**Danio rerio Tripeptidyl-peptidase 2 (tpp2) [R4GDQ0]**

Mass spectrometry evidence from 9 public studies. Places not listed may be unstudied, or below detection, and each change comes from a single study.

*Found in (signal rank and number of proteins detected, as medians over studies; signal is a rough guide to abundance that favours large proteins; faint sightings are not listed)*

• sperm  #460 of 4700 (1 study)
• atrium  #840 of 5300 (1 study)
• PAC2 cells  #930 of 6400 (1 study)
• ventricle  #830 of 5000 (1 study)
• larva  #1200 of 6000 (1 study)
• embryo  #1600 of 5700 (2 studies, 930 to 2200)
• liver  #1500 of 5200 (1 study)
• gastrointestinal tract  #1100 of 1700 (1 study)
• eye  #1700 of 2700 (1 study)